Polar metabolites in human NALM6 B-cell acute lymphoblastic leukemia cells under vehicle treatment

NALM6 is a human B-cell precursor acute lymphoblastic leukemia cell line. These cells were grown in RPMI-1640 with fetal bovine serum and given only vehicle, serving as the untreated reference in a study of copper chelation and antimetabolite drugs. A targeted panel of polar metabolites was measured by HILIC LC-MS in cell extracts.

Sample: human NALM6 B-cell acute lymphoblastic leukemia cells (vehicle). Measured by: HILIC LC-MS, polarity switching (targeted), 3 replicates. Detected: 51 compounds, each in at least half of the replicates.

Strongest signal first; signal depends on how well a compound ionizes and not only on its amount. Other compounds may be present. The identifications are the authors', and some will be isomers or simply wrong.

rank,metabolite,detected_in
1,Glutamine,3/3
2,Creatine,3/3
3,Arginine,3/3
4,Malic acid,3/3
5,Taurine,3/3
6,Leucine,3/3
7,Glutathione,3/3
8,Aspartic acid,3/3
9,Isoleucine,3/3
10,Asparagine,3/3
11,3-Ureidopropionic acid,3/3
12,myo-Inositol,3/3
13,Threonine,3/3
14,N-Acetylglutamine,3/3
15,ATP,3/3
16,Methionine,3/3
17,Tyrosine,3/3
18,NAD+,3/3
19,Methionine sulfoxide,3/3
20,Succinic acid,3/3
21,S-Adenosylmethionine,3/3
22,Pyridoxine,3/3
23,Sarcosine,2/3
24,UDP-GlcNAc,3/3
25,CAR 4:0,3/3
26,Serine,3/3
27,Tryptophan,3/3
28,UTP,3/3
29,ADP,3/3
30,Glycine,3/3
31,Guanidoacetic acid,3/3
32,Lysine,3/3
33,Hypotaurine,3/3
34,3-Phosphoglyceric acid,3/3
35,CTP,3/3
36,GTP,3/3
37,S-Adenosylhomocysteine,3/3
38,Hypoxanthine,3/3
39,Phosphoenolpyruvic acid,3/3
40,NADPH,3/3
41,Phosphocreatine,3/3
42,CDP,3/3
43,UMP,3/3
44,GDP,3/3
45,Asymmetric dimethylarginine,3/3
46,Glucose 6-phosphate,3/3
47,Hexose phosphate,3/3
48,Ribose 5-phosphate,3/3
49,GMP,3/3
50,AICAR,3/3
51,CMP,3/3

Glutamine, creatine, arginine and other amino acids dominate the signal, together with glutathione, ATP and NAD+. Peak areas of different metabolites depend strongly on how well each ionizes, so the order reflects detectability as well as abundance. Pyridoxine is supplied by the culture medium.